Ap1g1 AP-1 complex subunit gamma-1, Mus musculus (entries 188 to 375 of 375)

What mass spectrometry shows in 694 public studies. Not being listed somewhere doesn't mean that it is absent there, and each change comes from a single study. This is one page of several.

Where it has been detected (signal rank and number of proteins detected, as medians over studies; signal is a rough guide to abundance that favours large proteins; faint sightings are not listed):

- blood myeloid cells: rank 1700 of 6000 (1 study)
- jejunum: rank 1600 of 5400 (3 studies, 700 to 1900)
- oocytes: rank 1300 of 3600 (5 studies, 720 to 1700)
- lymph node fibroblastic reticular cells: rank 1200 of 2800 (1 study)
- heart left ventricle: rank 1600 of 5100 (2 studies, 1400 to 1800)
- cortical projection neurons: rank 840 of 1400 (1 study)
- hepatocytes: rank 1600 of 4900 (4 studies, 940 to 2700)
- late 1-cell embryo: rank 1600 of 5200 (2 studies, 1100 to 2200)
- pelvis: rank 1800 of 6100 (1 study)
- mini-oocytes: rank 1700 of 6000 (1 study)
- pancreatic cancer cells: rank 1900 of 7100 (1 study)
- pancreatic epithelial cells: rank 1700 of 5400 (1 study)
- retina: rank 1600 of 4600 (8 studies, middle half 910 to 1800)
- Hoxb8 progenitor cells: rank 1600 of 4800 (1 study)
- small cell lung cancer cells: rank 1700 of 5700 (1 study)
- GT1-7 cells: rank 1400 of 3700 (1 study)
- adipose tissue: rank 1800 of 6500 (1 study)
- gonadal adipose tissue: rank 1800 of 6400 (1 study)
- mixed forebrain culture: rank 1300 of 3300 (1 study)
- spleen T cells: rank 1300 of 3300 (1 study)
- brown adipose tissue: rank 1500 of 4300 (11 studies, middle half 1200 to 1800)
- cecum: rank 1500 of 4200 (1 study)
- reticulocytes: rank 1000 of 2000 (1 study)
- inhibitory forebrain neurons: rank 1400 of 3800 (1 study)
- granulosa cells: rank 1300 of 3200 (1 study)
- subcutaneous white adipose tissue: rank 1800 of 6100 (3 studies, 1600 to 2000)
- CLU177 cells: rank 1500 of 4100 (1 study)
- KPK cells: rank 1400 of 3700 (1 study)
- saliva: rank 1200 of 2700 (1 study)
- pluripotent stem cells: rank 2000 of 7000 (1 study)
- cerebral microvessels: rank 1100 of 2300 (1 study)
- hepatoma cells: rank 2200 of 8600 (1 study)
- MEF cells: rank 1700 of 5100 (1 study)
- synovial fluid: rank 1100 of 2000 (1 study)
- 4-cell embryo: rank 1400 of 3300 (2 studies, 940 to 1800)
- neural stem cells: rank 1500 of 4000 (3 studies, 950 to 1900)
- olfactory bulb: rank 1500 of 3600 (3 studies, 860 to 2200)
- mammary tumor cells: rank 1300 of 2700 (1 study)
- sciatic nerve: rank 1800 of 5500 (6 studies, 630 to 2200)
- naive CD8+ T cells: rank 1700 of 4700 (2 studies, 1400 to 2100)
- Pfa1 embryonic fibroblasts: rank 1100 of 1900 (1 study)
- cardiomyocytes: rank 1900 of 5800 (2 studies, 1700 to 2100)
- femur: rank 2000 of 6200 (1 study)
- heart: rank 1700 of 4500 (19 studies, middle half 1300 to 2500)
- embryonic stem cells: rank 1800 of 5000 (25 studies, middle half 1300 to 2100)
- macrophages: rank 1900 of 5500 (2 studies, 1200 to 2600)
- muscle stem cells: rank 2000 of 5900 (2 studies, 1800 to 2100)
- frontal cortex: rank 1900 of 5400 (2 studies, 1400 to 2400)
- gonadal white adipocytes: rank 2300 of 7600 (1 study)
- full-grown oocytes: rank 1600 of 3800 (2 studies, 1400 to 1700)
- type II pneumocytes: rank 1000 of 1600 (1 study)
- osteoclasts: rank 1500 of 3400 (1 study)
- 1-cell embryo: rank 1000 of 1500 (1 study)
- epididymal white adipose tissue: rank 1900 of 5500 (4 studies, 1100 to 2600)
- 3T3-L1 adipocytes: rank 1400 of 3000 (1 study)
- muscle: rank 1500 of 3500 (2 studies, 1000 to 2100)
- Pfa1 cells: rank 1700 of 4100 (1 study)
- right atrium: rank 2000 of 5500 (2 studies, 1900 to 2000)
- kidney (Mus musculus with Mouse kidney parvovirus): rank 1200 of 2100 (1 study)
- metaphase II oocytes: rank 1100 of 1600 (1 study)
- kidney cortex: rank 1100 of 1700 (1 study)
- Y1 cells: rank 1600 of 3400 (1 study)
- hippocampal CA pyramidal cell layer: rank 1600 of 3800 (1 study)
- left atrium: rank 1900 of 5300 (2 studies, 1900 to 2000)
- dentate gyrus granule cell layer: rank 1600 of 3700 (1 study)
- tibialis anterior muscle: rank 1500 of 3000 (1 study)
- soleus muscle: rank 1900 of 4800 (5 studies, 1500 to 2400)
- thoracic aorta: rank 2500 of 7900 (1 study)
- KP-1 cells: rank 1700 of 3600 (1 study)
- 2-cell embryo: rank 1200 of 1800 (2 studies, 980 to 1400)
- morula: rank 1400 of 2400 (4 studies, 800 to 2100)
- monocytic MDSCs: rank 1200 of 1900 (1 study)
- TtT/GF cells: rank 1300 of 2000 (1 study)
- hematopoietic progenitor cells: rank 2300 of 6600 (1 study)
- 8-cell embryo: rank 1400 of 2400 (3 studies, 930 to 1600)
- calvarial osteoblasts: rank 2000 of 4800 (1 study)
- preCFU-E bone marrow progenitors: rank 2000 of 4400 (1 study)
- pancreatic cancer organoids: rank 2100 of 5100 (1 study)
- skeletal muscle: rank 1900 of 3800 (9 studies, middle half 1800 to 2100)
- astrocytes: rank 2600 of 6800 (2 studies, 1600 to 3500)
- preMegE bone marrow progenitors: rank 2000 of 4200 (1 study)
- induced regulatory T cells: rank 1900 of 3800 (1 study)
- primary hepatocytes: rank 2200 of 4900 (2 studies, 1300 to 3100)
- small intestine epithelium: rank 2100 of 4200 (2 studies, 1700 to 2400)
- cerebrospinal fluid: rank 1700 of 2800 (1 study)
- E0771 cells: rank 2500 of 6000 (1 study)
- rectus femoris muscle: rank 1700 of 2700 (1 study)
- aortic root: rank 1600 of 2400 (1 study)
- C2C12 myotubes: rank 2000 of 3800 (3 studies, 1000 to 2400)
- primary myoblasts: rank 2400 of 5000 (2 studies, 2000 to 2700)
- aorta: rank 2300 of 4600 (2 studies, 2200 to 2300)
- RAW264.7 cells (Mus musculus with Streptococcus suis): rank 1800 of 2800 (1 study)
- lung adenocarcinoma cells: rank 2500 of 5500 (1 study)
- immortalized bone marrow-derived macrophages: rank 2400 of 5100 (3 studies, 1200 to 3100)
- Hepa 1-6 cells: rank 2700 of 6100 (2 studies, 2400 to 3000)
- BMA3.1A7 cells: rank 2600 of 5500 (1 study)
- left ventricle: rank 2400 of 4700 (4 studies, 1000 to 2700)
- cortical GFP-negative cells: rank 2500 of 4700 (1 study)
- right ventricle: rank 2600 of 4900 (3 studies, 2000 to 2700)
- quadriceps muscle: rank 2600 of 4700 (2 studies)
- J774A.1 cells: rank 2900 of 5900 (1 study)
- gastrocnemius muscle: rank 2600 of 4300 (2 studies, 2100 to 3000)
- mast cells: rank 3500 of 6600 (1 study)
- dentate gyrus: rank 3200 of 4700 (1 study)

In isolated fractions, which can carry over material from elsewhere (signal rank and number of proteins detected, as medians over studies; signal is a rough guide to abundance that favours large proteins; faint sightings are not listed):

- COPI vesicles: rank 100 of 560 (1 study)
- brain endothelial cells, extracellular vesicles: rank 310 of 4900 (1 study)
- dermal microvascular endothelial cells, extracellular vesicles: rank 300 of 3300 (1 study)
- MC3T3-E1 cells, matrix vesicles: rank 260 of 1600 (1 study)
- primary myoblasts, cytoplasm: rank 430 of 3800 (1 study)
- SCLC cells, extracellular vesicles: rank 340 of 2300 (1 study)
- lung, extracellular vesicles: rank 440 of 2600 (1 study)
- retina, membranes: rank 570 of 4200 (1 study)
- cerebral cortex, synaptoneurosomes: rank 840 of 8600 (1 study)
- hippocampus, cytosol: rank 800 of 7800 (1 study)
- testis, 80S ribosomes: rank 340 of 1300 (1 study)
- cerebral cortex, cytosol: rank 840 of 8200 (1 study)
- TKE2 cells, extracellular vesicles: rank 340 of 1200 (1 study)
- cortical neuron neurites, neurites: rank 690 of 4500 (1 study)
- intestinal organoids, mitochondria: rank 560 of 2700 (1 study)
- hippocampus, FACS-sorted mossy fiber synaptosomes: rank 560 of 2400 (1 study)
- cerebral cortex, synaptosomes: rank 910 of 6400 (2 studies, 720 to 1100)
- cortical neurons, membranes: rank 540 of 1900 (1 study)
- cortical cultures, culture medium (Mus musculus with Human alphaherpesvirus 1): rank 630 of 2600 (1 study)
- hippocampus, synaptosomes: rank 1000 of 6400 (2 studies, 710 to 1300)
- cortical neuron soma, soma: rank 970 of 5800 (1 study)
- cortical cultures, culture medium: rank 640 of 2500 (1 study)
- gonadal white adipocytes, culture medium: rank 1100 of 6900 (1 study)
- brain, membranes: rank 870 of 4300 (2 studies, 820 to 920)
- embryonic fibroblasts, membranes: rank 840 of 3700 (1 study)
- pancreatic cancer cells, culture medium: rank 760 of 2800 (1 study)
- stem cells, chromatin: rank 940 of 4300 (1 study)
- T-cell blasts, exosomes: rank 870 of 3500 (1 study)
- bone marrow, membranes: rank 1400 of 8500 (1 study)
- brain microvessels, microvascular fragments: rank 1500 of 9100 (1 study)
- lung, nuclear extract: rank 1400 of 7400 (1 study)
- mesothelial cells, cytosol: rank 1100 of 4200 (1 study)
- bone marrow neutrophils, neutrophil extracellular traps (Mus musculus with SFTS virus): rank 1100 of 4200 (1 study)
- striatum, synaptosomes: rank 1500 of 7800 (1 study)
- inferior colliculus, synaptosome-enriched P2 fraction: rank 1100 of 4700 (1 study)
- bone marrow neutrophils, neutrophil extracellular traps: rank 1100 of 4600 (1 study)
- bone marrow, cytoplasm: rank 1400 of 7300 (1 study)
- liver, cytoplasm: rank 1400 of 6600 (1 study)
- MH-S cells, extracellular vesicles: rank 1200 of 4300 (1 study)
- mesothelial cells, membranes: rank 1400 of 6000 (1 study)
- heart left ventricle, soluble fraction: rank 1400 of 5500 (1 study)
- small intestinal epithelial cells, membranes: rank 1600 of 6400 (1 study)
- small intestinal epithelial cells, cytosol: rank 1400 of 4900 (1 study)
- kidney, nuclear extract: rank 1900 of 7200 (1 study)
- C2C12 cells, cytoplasm: rank 1900 of 6900 (1 study)

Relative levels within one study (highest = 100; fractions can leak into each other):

- blastocyst 100, morula 82, 8-cell embryo 54, 4-cell embryo 50, down to germinal vesicle oocytes 38
- right atrium 100, left atrium 92, right ventricle 57, left ventricle 8
- thymus 100, spleen 86, lung 40, kidney 21
- cultured microglia 100, BV-2 cells 53, microglia 39
- brain 100, stomach 81, spleen 73, bone marrow 71, down to heart 16
- dorsal root ganglion 100, paw skin 74, dorsal spinal cord 72, sciatic nerve 38
- fractions of neural stem cells: cytosol 100, whole 63, nucleus 23
- fractions of 4T1 cells: large extracellular vesicles 100, 2800 g pellet 100, blebbisomes 80, motile vesicles 56, down to small extracellular vesicles 28

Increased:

- Lactobacillus reuteri lysate vs untreated, day 8 of differentiation — 3T3-L1 adipocytes differentiated in culture — 1.5× (n=4)
- blastocyst vs full-grown oocyte — blastocysts from C57BL/6J female x PWK/PhJ male mice, cultured in vitro from 8-cell embryos vs full-grown oocytes of C57BL/6J female mice — 2× (n=2)
- mTOR inhibitor (5 days) vs normal E4.5 — single pre-implantation mouse embryos — 1.8× (n=4)
- Bud23 knockout (Mck-Cre) vs Cre-negative littermate control — hearts of 26-day-old Bud23 fl/fl mice — 1.6× (n=3)
- cardiac-specific Cox10 knockout vs wild type — heart of young mice — 1.4× (n=5)
- day 4 neutrophils vs day 0 progenitors, control cells — neutrophils differentiated from mouse Hoxb8 cells for 4 days vs mouse Hoxb8 cell-derived progenitors, before differentiation — 2.4× (n=3)
- Apc/Smad4 intestinal cancer cachexia vs wild-type littermates, males — liver of C57BL/6N-background mice — 1.4× (n=2)
- IgE, IL-4 and IL-33 vs untreated — cultured primary mouse mast cells — 1.6× (n=4)
- Ndufs4 knockout vs non-targeting control — allograft tumors of mouse melanoma cells grown in C57BL/6 mice — 1.6× (n=4)
- IFN-γ activation vs resting — phagosomes isolated from RAW264.7 mouse macrophages — 2.6× (n=3)
- Maea conditional knockout vs wild type — sorted blood reticulocytes of mice — 1.4× (n=3)
- Ube2h conditional knockout vs wild type — sorted blood reticulocytes of mice — 1.5× (n=3)
- Maea conditional knockout (Vav1-Cre) vs wild type — sorted blood reticulocytes of mice — 1.4× (n=2)

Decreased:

- activated vs naive — primary B cells from mouse lymph nodes — 1.5× (n=3)
- anti-CD40 + IL-4 (40 h) vs naive — B cells purified from lymph nodes of adult C57BL/6 mice — 1.5× (n=3)
- anti-IgM + anti-CD40 + IL-4 (40 h) vs naive — B cells purified from lymph nodes of adult C57BL/6 mice — 1.5× (n=3)
- anti-IgM + IL-4 (40 h) vs naive — B cells purified from lymph nodes of adult C57BL/6 mice — 1.8× (n=3)
- CYLD-deficient vs wild-type, day 4 of reprogramming — mouse embryonic fibroblasts and early iPSC colonies during reprogramming with Yamanaka factors — 1.6× (n=3)
- day 21 vs day 7 of osteogenic differentiation — matrix vesicles isolated from extracellular matrix of MC3T3-E1 mouse osteoblast cultures — 1.4× (n=3)

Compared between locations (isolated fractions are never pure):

- MoVes vs small EVs — extracellular vesicles from mouse 4T1 breast cancer cells — 2.2× higher (n=3)
- MoVes vs large EVs — extracellular vesicles from mouse 4T1 breast cancer cells — 2× lower (n=3)
- pericentric heterochromatin vs whole nuclei, brain — Mus musculus brain — quantified only in brain nuclei (n=3)
- brain capillary fraction vs whole brain lysate — Mus musculus — 2.1× lower (n=4)
- left atrium vs left ventricle — heart tissue of mice — 11× higher (n=3)
- liver vs brain — Mus musculus — 1.4× lower (n=2)
- lung vs kidney — Mus musculus — 1.6× higher (n=3)
- nucleus vs whole cell input — mouse neural stem cells — 2.8× lower (n=4)
- nucleus vs cytosol — mouse neural stem cells — 4.5× lower (n=4)
- right atrium vs right ventricle — heart tissue of mice — 1.7× higher (n=3)
- exosomes vs parental cell lysate — Mus musculus T-cell blasts — 2.9× higher (n=3)

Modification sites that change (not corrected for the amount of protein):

- Y566 phosphotyrosine (P22892): Fgfr2 lacking exon 18 vs full-length Fgfr2 — mouse NMuMG mammary epithelial cells stably expressing the indicated construct — 2.2× lower (n=3)